# PA14_34930 (Putative phycobiliprotein) in Pseudomonas aeruginosa

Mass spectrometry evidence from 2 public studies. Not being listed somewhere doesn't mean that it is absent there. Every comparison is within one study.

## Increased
- nutrient-replete growth vs 48 h nitrogen starvation [Pseudomonas aeruginosa UCBPP-PA14 cells in MOPS minimal medium]: quantified only in Nutrient replete (n=4)
- 3 h vs 1 h of growth [Pseudomonas aeruginosa PA14 liquid cultures]: 4.8× (n=4)
- 10 h vs 1 h of growth [Pseudomonas aeruginosa PA14 liquid cultures]: 3× (n=4)